== Persulfide dioxygenase ETHE1, mitochondrial (Ethe1) in Mus musculus (entries 1 to 211 of 423) ==

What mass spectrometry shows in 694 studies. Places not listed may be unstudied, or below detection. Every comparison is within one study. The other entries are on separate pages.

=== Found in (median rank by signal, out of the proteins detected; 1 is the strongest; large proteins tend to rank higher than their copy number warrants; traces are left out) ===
* intestinal epithelial cells	#27 of 7300 (1 study)
* intestinal crypts	#40 of 4100 (1 study)
* proximal colon	#53 of 5900 (1 study)
* large intestine	#61 of 7300 (1 study)
* distal colon	#100 of 6000 (1 study)
* colon epithelial cells	#93 of 4700 (5 studies, 70 to 1600)
* hepatoma cells	#130 of 8600 (1 study)
* cecum	#99 of 4200 (1 study)
* renal proximal tubule cells	#150 of 2000 (1 study)
* splenic red pulp macrophages	#330 of 6400 (1 study)
* colon epithelium (Mus musculus with Citrobacter rodentium)	#330 of 6300 (1 study)
* Hoxb8-derived neutrophils	#280 of 3900 (1 study)
* hepatocytes	#270 of 3600 (6 studies, 170 to 980)
* mini-oocytes	#360 of 6000 (1 study)
* stomach	#440 of 7700 (3 studies, 440 to 830)
* bone marrow neutrophils	#310 of 3700 (4 studies, 160 to 1000)
* colon enterocytes	#210 of 1500 (1 study)
* colon (Mus musculus with Citrobacter rodentium)	#380 of 4700 (1 study)
* colon	#330 of 3300 (12 studies, middle half 190 to 410)
* kidney	#470 of 4600 (29 studies, middle half 320 to 790)
* colonic mucus	#270 of 1500 (1 study)
* colon absorptive progenitor cells	#290 of 1600 (1 study)
* bone marrow inflammatory monocytes	#610 of 6700 (1 study)
* colon tuft cells	#230 of 830 (1 study)
* feces (microbial community with Mus musculus)	#190 of 530 (2 studies, 120 to 250)
* left ventricle	#570 of 4700 (6 studies, 290 to 860)
* primary hepatocytes	#580 of 4900 (2 studies, 130 to 1000)
* J774A.1 cells	#700 of 5900 (1 study)
* lineage-negative bone marrow cells	#580 of 4000 (1 study)
* liver	#610 of 4500 (97 studies, middle half 480 to 890)
* pancreatic cancer cells	#780 of 7100 (1 study)
* colon secretory progenitor cells	#310 of 1100 (1 study)
* forearm bone	#750 of 6400 (1 study)
* right ventricle	#650 of 4800 (4 studies, 320 to 870)
* preosteoclasts	#710 of 5600 (1 study)
* femur	#760 of 6200 (1 study)
* colon crypt stem cells	#390 of 1600 (1 study)
* bone marrow monocytes	#630 of 4100 (1 study)
* pelvis	#780 of 6100 (1 study)
* thoracic aorta	#900 of 7900 (1 study)
* bone marrow	#520 of 2600 (5 studies, 370 to 1300)
* calvaria	#680 of 4600 (1 study)
* bEnd.3 cells	#740 of 5300 (2 studies, 650 to 830)
* Hoxb8 progenitor cells	#700 of 4800 (1 study)
* oocytes and preimplantation embryos	#560 of 2600 (1 study)
* small cell lung cancer cells	#840 of 5700 (1 study)
* heart	#670 of 3500 (34 studies, middle half 580 to 920)
* kidney medullary cells	#760 of 4200 (1 study)
* soleus muscle	#790 of 4500 (6 studies, 730 to 990)
* kidney tubules	#920 of 6100 (2 studies, 550 to 1300)
* ileum	#740 of 3800 (2 studies, 500 to 980)
* full-grown oocytes	#690 of 3200 (2 studies, 410 to 980)
* kidney cortex	#510 of 1700 (2 studies, 240 to 780)
* germinal vesicle oocytes	#760 of 3800 (2 studies, 690 to 820)
* lung fibroblasts	#1000 of 7100 (1 study)
* gastric epithelial cells	#850 of 4400 (1 study)
* kidney glomerulus	#1200 of 8800 (1 study)
* CGR8 cells	#1000 of 6000 (1 study)
* AML cells	#1000 of 5600 (1 study)
* Y1 cells	#780 of 3400 (1 study)
* iKras PDAC cells	#960 of 5100 (1 study)
* marginal zone B cells	#940 of 4900 (1 study)
* reprogrammed hepatocytes	#840 of 3800 (1 study)
* splenic marginal zone B cells	#950 of 4900 (1 study)
* C2C12 cells	#1100 of 6100 (2 studies, 800 to 1300)
* intestine	#1100 of 6000 (4 studies, 630 to 2600)
* heart infarct border zone	#740 of 2900 (1 study)
* aorta	#920 of 4400 (3 studies, 560 to 2100)
* cultured microglia	#1200 of 7000 (1 study)
* heart left ventricle	#700 of 2500 (8 studies, middle half 500 to 1000)
* spleen	#1100 of 6600 (11 studies, middle half 1000 to 1700)
* blood progenitor cells	#1300 of 8300 (1 study)
* gastrocnemius muscle	#820 of 3400 (5 studies, 590 to 1100)
* monocytic MDSCs	#610 of 1900 (1 study)
* left atrium	#1100 of 5300 (2 studies, 960 to 1200)
* peritoneal exudate cells	#1000 of 4700 (1 study)
* right atrium	#1100 of 5500 (2 studies)
* 2-cell embryo	#650 of 1800 (2 studies, 480 to 820)
* skeletal muscle fibers	#650 of 1800 (1 study)
* jejunum	#1100 of 5400 (3 studies, 900 to 1200)
* rectus femoris muscle	#800 of 2700 (1 study)
* peritoneal macrophages	#1300 of 6800 (1 study)
* cardiomyocytes	#660 of 1800 (3 studies, 400 to 740)
* liver-recruited macrophages	#1100 of 4600 (1 study)
* spinal cord macrophages	#1400 of 8400 (1 study)
* neural stem cells	#990 of 4000 (3 studies, 940 to 3000)
* small intestine epithelium	#1000 of 4200 (2 studies, 630 to 1400)
* GT1-7 cells	#960 of 3700 (1 study)
* nucleus accumbens	#1200 of 5400 (1 study)
* metaphase II oocytes	#660 of 1600 (1 study)
* small intestine	#1300 of 6000 (2 studies, 1000 to 1500)
* astrocytes	#1300 of 6800 (2 studies, 1100 to 1600)
* 1-cell embryo	#730 of 2000 (2 studies, 630 to 840)
* cancer-associated fibroblasts	#1200 of 5500 (1 study)
* bone marrow pro/pre-B cells	#1100 of 4200 (1 study)
* lung neutrophils	#1000 of 4000 (2 studies, 380 to 1700)
* hypothalamus	#1200 of 5000 (8 studies, middle half 930 to 1500)
* C2C12 myotubes	#1000 of 3700 (4 studies, 790 to 1300)
* AML12 cells	#1100 of 4100 (3 studies, 810 to 1300)
* aortic root	#830 of 2400 (1 study)
* lung adenocarcinoma cells	#1300 of 5500 (1 study)
* Renca cells	#530 of 920 (1 study)
* blastocyst	#1100 of 4300 (4 studies, 690 to 2700)
* bone marrow-derived dendritic cells	#940 of 2900 (2 studies, 830 to 1100)
* mIMCD-3 cells	#1300 of 5100 (2 studies, 1100 to 1400)
* synovial fluid cells	#990 of 3100 (1 study)
* cecal contents (microbial community with Mus musculus)	#760 of 1800 (1 study)
* C2C12 myoblasts	#740 of 1700 (1 study)
* cortical thymic epithelial cells	#990 of 2900 (1 study)
* small mesenteric artery	#600 of 1100 (1 study)
* morula	#920 of 2400 (4 studies, 560 to 2400)
* bone marrow-derived dendritic cells (Mus musculus with Murine coronavirus)	#940 of 2600 (1 study)
* 4-cell embryo	#850 of 2000 (3 studies, 470 to 2200)
* adipose tissue	#1500 of 6500 (1 study)
* pancreas	#1600 of 7400 (2 studies, 1400 to 1900)
* macrophages	#1400 of 5500 (2 studies, 1100 to 1700)
* cortex	#1300 of 4200 (3 studies, 890 to 1700)
* brown adipose tissue	#1300 of 4600 (9 studies, middle half 830 to 1400)
* microglia	#1600 of 6100 (8 studies, middle half 1400 to 2200)
* middle cerebral artery	#650 of 1100 (1 study)
* 8-cell embryo	#870 of 1900 (4 studies, 510 to 2300)
* skeletal muscle	#1200 of 3700 (12 studies, middle half 920 to 1500)
* spleen B cells	#1500 of 5900 (2 studies, 1300 to 1800)
* thymus	#1800 of 7800 (3 studies, 1000 to 2100)
* primary myoblasts	#1500 of 5000 (2 studies, 970 to 2000)
* blood basophils	#1300 of 3700 (1 study)
* pancreatic beta cells	#1100 of 2700 (2 studies, 340 to 1800)
* Neuro-2a cells	#1800 of 6900 (3 studies, 1700 to 2100)
* peritoneal mast cells	#1400 of 4700 (1 study)
* quadriceps muscle	#1200 of 3100 (3 studies, 520 to 1300)
* KPK cells	#1300 of 3700 (1 study)
* triceps brachii muscle	#990 of 2000 (1 study)
* RAW264.7 cells	#1600 of 5100 (4 studies, 780 to 2600)
* BMA3.1A7 cells	#1700 of 5500 (1 study)
* mast cells	#1800 of 6600 (1 study)
* Purkinje cells	#1200 of 2600 (1 study)
* glomeruli	#2200 of 9700 (1 study)
* cortical cultures (Mus musculus with Human alphaherpesvirus 1)	#1400 of 4100 (1 study)
* kidney (Mus musculus with Mouse kidney parvovirus)	#1000 of 2100 (1 study)
* gonadal adipose tissue	#1800 of 6400 (1 study)
* cecal submucosal edema	#1100 of 2100 (1 study)
* podocytes	#1700 of 5500 (2 studies, 1400 to 2000)
* induced regulatory T cells	#1400 of 3800 (1 study)
* Ba/F3 cells	#1700 of 5300 (2 studies, 1500 to 1900)
* cortical cultures	#1600 of 4200 (1 study)
* MII oocytes	#1700 of 5200 (3 studies, 1200 to 2300)
* MIN6 cells	#1800 of 5600 (2 studies, 1700 to 1900)
* brain endothelial cells	#1700 of 4900 (4 studies, 1500 to 2100)
* embryonic fibroblasts	#1900 of 5900 (24 studies, middle half 1600 to 2200)
* γδT17 cells	#1900 of 6100 (1 study)
* bone marrow-derived macrophages	#1600 of 4300 (12 studies, middle half 940 to 2000)
* calvarial osteoblasts	#1700 of 4800 (1 study)
* LSK hematopoietic stem and progenitor cells	#960 of 1500 (1 study)
* blood myeloid cells	#1900 of 6000 (1 study)
* neuroblastoma tumor	#2300 of 8200 (2 studies, 1100 to 3400)
* spleen T cells	#1400 of 3300 (1 study)
* circle of Willis	#1600 of 4000 (1 study)
* saliva	#1300 of 2700 (1 study)
* fibroblasts	#2000 of 6400 (2 studies, 1300 to 2700)
* superior mesenteric artery	#1200 of 2400 (1 study)
* Hepa 1-6 cells	#2000 of 6100 (2 studies, 1800 to 2100)
* diaphragm	#2000 of 6100 (1 study)
* dentate gyrus	#1600 of 3800 (2 studies, 1300 to 1900)
* gonadal white adipocytes	#2200 of 7600 (1 study)
* spinal cord	#1500 of 3400 (4 studies, 790 to 2900)
* subcutaneous white adipose tissue	#2000 of 6100 (3 studies, 1600 to 2200)
* late 2-cell embryo	#1800 of 5200 (2 studies, 1600 to 2100)
* B cells	#1800 of 4700 (2 studies, 1500 to 2000)
* ventral tegmental area	#1500 of 3200 (1 study)
* ovary	#2100 of 6900 (2 studies, 1800 to 2400)
* KP-1 cells	#1600 of 3600 (1 study)
* tibialis anterior muscle	#1200 of 2000 (3 studies, 600 to 1200)
* mesangial cells	#1500 of 3500 (1 study)
* intestinal organoids	#1800 of 4600 (3 studies, 1100 to 2100)
* cortical astrocytes	#2100 of 6500 (1 study)
* pancreatic islets	#2000 of 5900 (5 studies, 1500 to 2200)
* muscle	#1600 of 3500 (2 studies, 1300 to 1800)
* cerebral cortex	#2000 of 5600 (12 studies, middle half 1700 to 2200)
* pancreatic cancer organoids	#1900 of 5100 (1 study)
* cerebrospinal fluid	#1100 of 1800 (1 study)
* cerebellum	#2000 of 5700 (8 studies, middle half 1900 to 2400)
* N9 microglia	#2100 of 6300 (1 study)
* Pfa1 cells	#1700 of 4100 (1 study)
* brain	#1900 of 5100 (39 studies, middle half 1500 to 2400)
* striatum	#2100 of 6100 (6 studies, 1700 to 2900)
* lung	#2200 of 6300 (15 studies, middle half 1400 to 3000)
* naive CD4+ T cells	#1700 of 3800 (3 studies, 1300 to 2300)
* cardiac outflow tract	#2200 of 6200 (1 study)
* LLC cells	#2000 of 5500 (1 study)
* CT26 cells	#1300 of 2100 (1 study)
* oocytes	#1700 of 3700 (3 studies, 1500 to 2000)
* paw skin	#2300 of 6900 (2 studies, 2000 to 2600)
* NSC-34 cells	#2200 of 6300 (1 study)
* E0771 cells	#2200 of 6000 (1 study)
* CD4+ T cells	#2300 of 6600 (8 studies, middle half 1800 to 3100)
* liver endothelial cells	#1800 of 4100 (1 study)
* mixed forebrain culture	#1700 of 3300 (1 study)
* medial prefrontal cortex	#1400 of 2400 (1 study)
* late 1-cell embryo	#2100 of 5200 (2 studies, 1800 to 2400)
* reticulocytes	#1400 of 2500 (1 study)
* B16-F10 cells	#2500 of 7400 (1 study)
* pre-B cells	#1600 of 3100 (1 study)
* glomerulus	#1900 of 4200 (5 studies, 430 to 2800)
* sciatic nerve	#2400 of 6700 (4 studies, 1700 to 3300)
* hippocampus	#2100 of 5000 (27 studies, middle half 1600 to 2300)
* epididymal white adipose tissue	#2400 of 6200 (3 studies, 2300 to 2700)
* liver sinusoidal endothelial cells	#2400 of 6500 (1 study)
* IMG microglial cells	#2700 of 7700 (2 studies, 2500 to 2900)
* glomerular endothelial cells	#1900 of 4000 (1 study)
* corpus callosum	#2200 of 5100 (2 studies, 1800 to 2600)
* dorsal root ganglion	#2700 of 7900 (3 studies, 2700 to 2900)